# Rattus norvegicus Ring1 – E3 ubiquitin-protein ligase RING1

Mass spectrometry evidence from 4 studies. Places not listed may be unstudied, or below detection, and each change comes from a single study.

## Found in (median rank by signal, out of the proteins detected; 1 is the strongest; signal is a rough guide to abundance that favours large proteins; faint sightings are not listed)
• INS-1E cells: no. 1200 of 10000 (1 study)
• INS-1 cells: no. 3500 of 5000 (1 study)
• neurointermediate lobe of pituitary: no. 4600 of 7800 (1 study)
• glomerulus: no. 4200 of 6200 (1 study)

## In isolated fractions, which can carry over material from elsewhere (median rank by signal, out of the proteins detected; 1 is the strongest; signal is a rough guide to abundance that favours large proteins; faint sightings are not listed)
• INS-1E cells, nucleus: no. 430 of 9300 (1 study)
• INS-1E cells, membranes: no. 910 of 9300 (1 study)

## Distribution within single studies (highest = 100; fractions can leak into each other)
• fractions of INS-1E cells: nucleus 100, membranes 27, whole 19, cytoplasm 6

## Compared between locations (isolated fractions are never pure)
• cytoplasm vs total lysate [Rattus norvegicus INS-1E cells]: 3.8× lower (n=3)
• nucleus vs total lysate [Rattus norvegicus INS-1E cells]: 5.1× higher (n=3)